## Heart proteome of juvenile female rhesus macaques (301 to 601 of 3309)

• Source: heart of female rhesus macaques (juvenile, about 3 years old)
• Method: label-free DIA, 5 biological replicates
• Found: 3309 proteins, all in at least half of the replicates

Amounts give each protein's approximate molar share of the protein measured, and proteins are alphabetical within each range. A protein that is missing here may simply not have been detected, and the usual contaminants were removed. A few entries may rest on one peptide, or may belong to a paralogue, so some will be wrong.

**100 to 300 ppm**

| id | name |
| --- | --- |
| A0A1D5Q150 |  |
| A0A1D5Q3A9 |  |
| A0A1D5Q4P4 |  |
| A0A1D5Q585 |  |
| A0A1D5Q7T7 |  |
| A0A1D5Q8Y9 |  |
| A0A1D5QAJ7 |  |
| A0A1D5QD87 |  |
| A0A1D5QLD8 |  |
| A0A1D5QQ23 |  |
| A0A1D5QRG4 |  |
| A0A1D5QS47 |  |
| A0A1D5QU02 |  |
| A0A1D5QVT4 |  |
| A0A1D5QW32 |  |
| A0A1D5QWD2 |  |
| A0A1D5R9W7 |  |
| A0A1D5RAL5 |  |
| ABLIM1 | Actin binding LIM protein 1 |
| ABLIM2 | Actin binding LIM protein family member 2 |
| ACADSB | Short/branched chain specific acyl-CoA dehydrogenase, mitochondrial |
| ACTA1 | Actin, cytoplasmic 1 |
| ADH5 | S-(hydroxymethyl)glutathione dehydrogenase |
| ADPRHL1 | Inactive ADP-ribosyltransferase ARH2 |
| AGL | Glycogen debranching enzyme |
| AK2 | Adenylate kinase 2, mitochondrial |
| AKR1E2 | 1,5-anhydro-D-fructose reductase |
| ANXA11 | Annexin |
| ANXA5 | Annexin |
| APOA1BP | NAD(P)H-hydrate epimerase |
| APOBEC2 | mRNA(cytosine(6666)) deaminase |
| ARF1 | ADP-ribosylation factor |
| ARL6IP5 | PRA1 family protein |
| ATP1A1 | Sodium/potassium-transporting ATPase subunit alpha |
| AUH | AU RNA binding methylglutaconyl-CoA hydratase |
| BDH1 | D-beta-hydroxybutyrate dehydrogenase, mitochondrial |
| BVES | Popeye domain-containing protein 1 |
| C1QBP | Complement component 1 Q subcomponent-binding protein, mitochondrial |
| CALM3 | EF-hand calcium-binding domain-containing protein 11 |
| CAMK2D | calcium/calmodulin-dependent protein kinase |
| CAST | Calpastatin |
| CAT | Catalase |
| CAVIN2 | Caveolae associated protein 2 |
| CBR1 | Carbonyl reductase (NADPH) |
| CBR3 | Carbonyl reductase (NADPH) |
| CD36 | Platelet glycoprotein 4 |
| CDH13 | Cadherin-13 |
| CDH2 | Cadherin-2 |
| COQ8A | Atypical kinase COQ8A, mitochondrial |
| COX8A | Cytochrome c oxidase subunit 8 |
| CSTB | Cystatin-B |
| DAG1 | Dystroglycan 1 |
| DNAJC28 | DnaJ heat shock protein family (Hsp40) member C28 |
| DSP | Desmoplakin |
| DYNLL2 | Dynein light chain |
| EGK_00344 | Basement membrane-specific heparan sulfate proteoglycan core protein |
| EGK_03076 | Xaa-Pro aminopeptidase 3 |
| EGK_03797 | Coenzyme Q-binding protein COQ10 START domain-containing protein |
| EGK_04932 | Collagen alpha-3(VI) chain |
| EGK_06888 | Heat shock protein beta-2 |
| EGK_09087 | Actin, cytoplasmic 1 |
| EGK_09507 | AFG3-like protein 2 |
| EGK_09812 | Basigin |
| EGK_10489 | Cytochrome c oxidase subunit 6B1 |
| EGK_11172 | Ig-like domain-containing protein |
| EGK_11809 | Histidine-rich glycoprotein |
| EGK_12957 | Peptidase S1 domain-containing protein |
| EGK_13111 | Adenine phosphoribosyltransferase |
| EGK_13841 | Heterogeneous nuclear ribonucleoproteins A2/B1 |
| EGK_14119 | Filamin-C |
| EGK_16177 | Fibrinogen gamma chain |
| EGK_16508 | Actin, cytoplasmic 1 |
| EGK_17651 | Pyruvate kinase |
| EGK_18031 | Myosin-6 |
| EGK_18628 | Ig-like domain-containing protein |
| EGK_19921 | Sorbin and SH3 domain containing 1 |
| EGK_20242 | Hydroxyacyl-CoA dehydrogenase trifunctional multienzyme complex subunit beta |
| EHD2 | EH domain containing 2 |
| ENO2 | phosphopyruvate hydratase |
| ERICH3 | Quinone oxidoreductase |
| ESD | S-formylglutathione hydrolase |
| EXOC1 | Exocyst complex component 1 |
| F6PU89 |  |
| F6PV37 |  |
| F6STY8 |  |
| F6TVL9 |  |
| F6U045 |  |
| F6XFK1 |  |
| F6YTN9 |  |
| F7B0T9 |  |
| F7DKI0 | Ig-like domain-containing protein |
| F7EZT6 |  |
| F7F1P8 |  |
| F7G580 |  |
| F7G7E5 |  |
| F7H4H9 |  |
| F7HQL2 |  |
| F7HTW4 |  |
| FABP5 | Fatty acid binding protein 5 |
| FAHD2A | Fumarylacetoacetate hydrolase domain containing 2A |
| FAM114A1 | Family with sequence similarity 114 member A1 |
| FGA | Fibrinogen alpha chain |
| FGB | Fibrinogen beta chain |
| FGF1 | Multifunctional fusion protein |
| FLNA | Filamin A |
| G7MTQ3 |  |
| G7NAK5 |  |
| GC | Vitamin D-binding protein |
| GDI2 | Rab GDP dissociation inhibitor |
| GLO1 | Lactoylglutathione lyase |
| GLRX | Glutaredoxin-1 |
| GLUD1 | Glutamate dehydrogenase 1, mitochondrial |
| GSTM1 | Glutathione S-transferase |
| H9H2V9 | Ig-like domain-containing protein |
| HBA1 | Hemoglobin subunit alpha |
| HIBADH | 3-hydroxyisobutyrate dehydrogenase |
| HIBCH | 3-hydroxyisobutyryl-CoA hydrolase |
| HINT2 | Histidine triad nucleotide binding protein 2 |
| HNRNPK | Heterogeneous nuclear ribonucleoprotein K |
| HSDL2 | Hydroxysteroid dehydrogenase-like protein 2 |
| HSPA1B | Heat shock 70 kDa protein 1A/1B |
| HSPB6 | Heat shock protein beta-6 |
| HSPB8 | Heat shock protein beta-8 |
| HUWE1 | E3 ubiquitin-protein ligase HUWE1 |
| I2CYD2 |  |
| IDH3B | Isocitrate dehydrogenase [NAD] subunit, mitochondrial |
| IFITM10 | Cathepsin D |
| IRGC | Immunity related GTPase cinema |
| ISOC1 | Isochorismatase domain-containing protein 1 |
| ITGB1 | Integrin beta |
| IVD | Isovaleryl-CoA dehydrogenase, mitochondrial |
| JUP | Junction plakoglobin |
| KATNAL2 | Katanin p60 ATPase-containing subunit A-like 2 |
| LAMA2 | Laminin subunit alpha-2 |
| LAMB2 | Laminin subunit beta-2 |
| LAP3 | Cytosol aminopeptidase |
| LDHA | L-lactate dehydrogenase |
| LOC710110 | Tubulin alpha chain |
| LOC720791 | Ribonuclease inhibitor |
| LRPPRC | Leucine-rich PPR motif-containing protein, mitochondrial |
| LYPLA1 | Acyl-protein thioesterase 1 |
| MACROD1 | MACRO domain-containing protein 1 |
| MAOA | Amine oxidase |
| ME2 | Malic enzyme |
| MGST2 | Microsomal glutathione S-transferase 2 |
| MGST3 | Glutathione S-transferase 3, mitochondrial |
| MPST | Sulfurtransferase |
| MRPS36 | 28S ribosomal protein S36, mitochondrial |
| MSN | Moesin |
| MYOM3 | Myomesin-3 |
| NACA | Nascent polypeptide associated complex subunit alpha |
| ND1 | NADH-ubiquinone oxidoreductase chain 1 |
| ND3 | NADH-ubiquinone oxidoreductase chain 3 |
| NDUFB1 | NADH dehydrogenase [ubiquinone] 1 beta subcomplex subunit 1 |
| NDUFB3 | NADH dehydrogenase [ubiquinone] 1 beta subcomplex subunit 3 |
| NDUFB7 | NADH dehydrogenase [ubiquinone] 1 beta subcomplex subunit 7 |
| NPEPPS | Aminopeptidase |
| OGN | Mimecan |
| PBLD | Phenazine biosynthesis-like domain-containing protein |
| PCBD1 | Pterin-4-alpha-carbinolamine dehydratase |
| PCBP1 | Poly(rC)-binding protein 1 |
| PCMT1 | Protein-L-isoaspartate O-methyltransferase |
| PDIA3 | Protein disulfide-isomerase |
| PGAM1 | Phosphoglycerate mutase |
| PGM1 | Phosphoglucomutase 1 |
| PLEC | Plectin |
| PLG | Plasminogen |
| POLB | DNA polymerase |
| PPA2 | Inorganic pyrophosphatase |
| PPP2CB | Serine/threonine-protein phosphatase |
| PPP2R1A | Protein phosphatase 2 scaffold subunit Aalpha |
| PRDX1 | Peroxiredoxin-1 |
| PSMD3 | 26S proteasome non-ATPase regulatory subunit 3 |
| RAB1B | small monomeric GTPase |
| RAC1 | small monomeric GTPase |
| RDX | Radixin |
| SAMM50 | SAMM50 sorting and assembly machinery component |
| SCCPDH | Saccharopine dehydrogenase-like oxidoreductase |
| SGCA | Sarcoglycan alpha |
| SGCD | Sarcoglycan delta |
| SLC25A13 | Electrogenic aspartate/glutamate antiporter SLC25A13, mitochondrial |
| SMPX | Small muscular protein |
| SNTA1 | Alpha-1-syntrophin |
| SSBP1 | Single-stranded DNA-binding protein, mitochondrial |
| SSPN | Sarcospan |
| SYNPO2L | Synaptopodin 2-like protein |
| TGM2 | Protein-glutamine gamma-glutamyltransferase 2 |
| TMOD1 | Tropomodulin-1 |
| TPM2 | Tropomyosin 2 |
| TRAP1 | Heat shock protein 75 kDa, mitochondrial |
| TRIM5/CypA_V1 fusion | Peptidyl-prolyl cis-trans isomerase A |
| TST | Sulfurtransferase |
| TTR | Transthyretin |
| TUBA8 | Tubulin alpha chain |
| TUBB2B | Tubulin beta chain |
| TXN | Thioredoxin |
| UBE2N | E2 ubiquitin-conjugating enzyme |
| USMG5 | Up-regulated during skeletal muscle growth protein 5 |
| YWHAG | 14-3-3 protein gamma |
| ZNF407 | Zinc finger protein 407 |

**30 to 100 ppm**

| gene or accession | protein |
| --- | --- |
| A0A1D5Q0B2 |  |
| A0A1D5Q457 |  |
| A0A1D5Q5K4 |  |
| A0A1D5Q8U3 |  |
| A0A1D5Q9M8 |  |
| A0A1D5Q9Z5 |  |
| A0A1D5QFW0 |  |
| A0A1D5QGY4 |  |
| A0A1D5QR02 |  |
| A0A1D5QT60 |  |
| A0A1D5QTZ3 |  |
| A0A1D5QWZ3 |  |
| A0A1D5QXZ1 |  |
| A0A1D5R3A7 |  |
| A0A1D5R456 |  |
| A0A1D5RAY5 |  |
| A0A1D5RJF7 |  |
| ANKRD17 | Ankyrin repeat domain-containing protein 17 |
| ARAP2 | Arf-GAP with Rho-GAP domain, ANK repeat and PH domain-containing protein 2 |
| BLVRB | Flavin reductase (NADPH) |
| BTK | Mitochondrial import inner membrane translocase subunit |
| CALR | Calreticulin |
| CAPZA2 | F-actin-capping protein subunit alpha |
| CAPZB | F-actin-capping protein subunit beta |
| CCT3 | T-complex protein 1 subunit gamma |
| CCT8 | T-complex protein 1 subunit theta |
| CFL1 | Cofilin 1 |
| CNDP1 | Cytosolic non-specific dipeptidase |
| COL15A1 | Collagen alpha-1(XV) chain |
| COQ6 | Ubiquinone biosynthesis monooxygenase COQ6, mitochondrial |
| CRIP1 | Cysteine-rich protein 1 |
| CROCC | Ciliary rootlet coiled-coil, rootletin |
| DPT | Dermatopontin |
| DUSP3 | Dual specificity protein phosphatase |
| DYNC1H1 | Cytoplasmic dynein 1 heavy chain 1 |
| EGK_02692 | Actin-depolymerizing factor |
| EGK_03116 | NADH-cytochrome b5 reductase |
| EGK_06285 | Mitochondrial carrier homolog 2 |
| EGK_06982 | NLR family member X1 |
| EGK_07119 | Isobutyryl-CoA dehydrogenase, mitochondrial |
| EGK_07584 | Transitional endoplasmic reticulum ATPase |
| EGK_08195 | Myosin heavy chain 8 |
| EGK_14499 | Adenylyl cyclase-associated protein |
| EHD4 | EH domain containing 4 |
| EIF4A2 | RNA helicase |
| ELOA | Large ribosomal subunit protein uL5 |
| F6SCE9 |  |
| F6TSA3 |  |
| F6URJ9 |  |
| F6VB85 |  |
| F6VS17 |  |
| F6VZ47 |  |
| F7ERJ8 |  |
| F7GWY2 |  |
| FIS1 | Claudin |
| GNA13 | G protein subunit alpha 13 |
| GNB1 | G protein subunit beta 1 |
| GSTM3 | Glutathione S-transferase |
| GYG1 | glycogenin glucosyltransferase |
| H2AC21 | Histone H2A |
| HAGH | Hydroxyacylglutathione hydrolase, mitochondrial |
| HPX | Hemopexin |
| IARS2 | Isoleucine--tRNA ligase, mitochondrial |
| LANCL1 | Glutathione S-transferase LANCL1 |
| LMNB2 | Lamin-B2 |
| LOC106996346 | Small ribosomal subunit protein uS2 |
| LOC703365 | Heterogeneous nuclear ribonucleoprotein H2 |
| MACROH2A1 | MacroH2A.1 histone |
| MAP4 | Microtubule-associated protein |
| ND5 | NADH-ubiquinone oxidoreductase chain 5 |
| NUTF2 | Nuclear transport factor 2 |
| OPA1 | Dynamin-like GTPase OPA1, mitochondrial |
| ORM1 | Alpha-1-acid glycoprotein |
| P4HB | Protein disulfide-isomerase |
| PAM | Peptidylglycine alpha-amidating monooxygenase |
| PDLIM1 | PDZ and LIM domain 1 |
| PGAM2 | Phosphoglycerate mutase |
| PGM5 | Phosphoglucomutase 5 |
| PLN | Phospholamban |
| PPIB | Peptidyl-prolyl cis-trans isomerase |
| PRKAR1A | cAMP-dependent protein kinase type I-alpha regulatory subunit |
| Q9TS71 | CALRETICULIN=RUBELLA virus RNA binding protein |
| RAB6A | small monomeric GTPase |
| RAN | GTP-binding nuclear protein Ran |
| RAP1A | small monomeric GTPase |
| RPL12 | Large ribosomal subunit protein uL11 |
| RPS3 | Small ribosomal subunit protein uS3 |
| SERPINB6 | Serpin B6 |
| SERPINB9 | Serpin B9 |
| SGCG | Gamma-sarcoglycan |
| SLC16A7 | Monocarboxylate transporter 2 |
| SLC25A10 | Mitochondrial dicarboxylate carrier |
| SLC25A6 | ADP/ATP translocase |
| SYNM | Synemin isoform A |
| TALDO1 | Transaldolase |
| TIMM13 | Mitochondrial import inner membrane translocase subunit |
| TINF2 | Magnesium-dependent phosphatase 1 |
| TMEM126A | Transmembrane protein 126A |
| TMEM65 | Transmembrane protein 65 |
| UBE2D1 | CDGSH iron-sulfur domain-containing protein 1 |
| YWHAH | Tyrosine 3-monooxygenase/tryptophan 5-monooxygenase activation protein eta |